== argB, Acetylglutamate kinase in Proteus mirabilis ==

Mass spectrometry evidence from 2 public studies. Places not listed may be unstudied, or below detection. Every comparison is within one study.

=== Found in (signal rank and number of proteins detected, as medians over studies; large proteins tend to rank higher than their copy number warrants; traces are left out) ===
* biofilm (Proteus mirabilis with Escherichia coli with Enterococcus faecalis): no. 130 of 5700 (1 study)
* biofilm (Proteus mirabilis with Escherichia coli): no. 140 of 5300 (1 study)
* biofilm (Proteus mirabilis with Enterococcus faecalis): no. 160 of 5000 (1 study)
* cultured cells: no. 1100 of 1700 (1 study)